# ERG immunoprecipitation with antibody 9FY versus isotype control in human VCaP prostate cancer cells

VCaP prostate cancer cells express the TMPRSS2-ERG fusion, in which the androgen-regulated TMPRSS2 promoter drives the ETS transcription factor ERG. Endogenous ERG was immunoprecipitated from these cells with the anti-ERG antibody 9FY. A matching isotype control antibody defined nonspecific background.

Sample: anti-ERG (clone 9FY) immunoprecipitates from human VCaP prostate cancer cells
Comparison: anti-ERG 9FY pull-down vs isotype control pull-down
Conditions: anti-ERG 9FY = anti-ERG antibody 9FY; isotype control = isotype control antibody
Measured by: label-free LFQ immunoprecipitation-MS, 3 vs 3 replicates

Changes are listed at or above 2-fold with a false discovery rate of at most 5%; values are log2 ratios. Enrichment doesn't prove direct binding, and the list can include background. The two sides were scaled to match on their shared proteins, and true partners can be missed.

Of 369 proteins compared, 1 was enriched.

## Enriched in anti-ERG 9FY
symbol	accession	protein	log2 ratio
ERG	P11308	Transcriptional regulator ERG	+6.2

ERG, the bait, is strongly enriched over the isotype control. Its partners may bind too weakly or in too small amounts to pass the strict enrichment test with this antibody alone.